## Heme utilization protein (PP_1399), Pseudomonas putida

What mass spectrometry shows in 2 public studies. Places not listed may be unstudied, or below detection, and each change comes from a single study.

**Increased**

* 24 h vs 8 h in deepwell plates — Pseudomonas putida KT2440 engineered strain 2595 — quantified only in deepwell 24 h (n=3)
* 48 h vs 8 h in deepwell plates — Pseudomonas putida KT2440 engineered strain 2595 — quantified only in deepwell 48 h (n=3)

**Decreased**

* CRISPRi PP_0368+PP_0437 vs control strain — Pseudomonas putida KT2440 CRISPRi strains engineered for isoprenol production — quantified only in control (n=3)
* CRISPRi PP_0368+PP_0528+PP_0812 vs control strain — Pseudomonas putida KT2440 CRISPRi strains engineered for isoprenol production — quantified only in control (n=3)
* CRISPRi PP_0368+PP_0751+PP_0812+PP_0815 vs control strain — Pseudomonas putida KT2440 CRISPRi strains engineered for isoprenol production — quantified only in control (n=3)
* CRISPRi PP_0368+PP_0751+PP_0812 vs control strain — Pseudomonas putida KT2440 CRISPRi strains engineered for isoprenol production — quantified only in control (n=3); this study has 20 more such comparisons